Protocadherin alpha-3 (PCDHA3), Homo sapiens

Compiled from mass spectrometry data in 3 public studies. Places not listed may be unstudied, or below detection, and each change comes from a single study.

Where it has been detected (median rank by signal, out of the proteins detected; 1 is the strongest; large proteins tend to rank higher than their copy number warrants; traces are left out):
BT-549 cells; rank 2500 of 4800 (1 study)
T47D cells; rank 2900 of 4800 (1 study)
MIA PaCa-2 cells; rank 3600 of 6100 (1 study)
Hs 578T cells; rank 3400 of 5500 (1 study)
SH-SY5Y cells; rank 4700 of 7000 (1 study)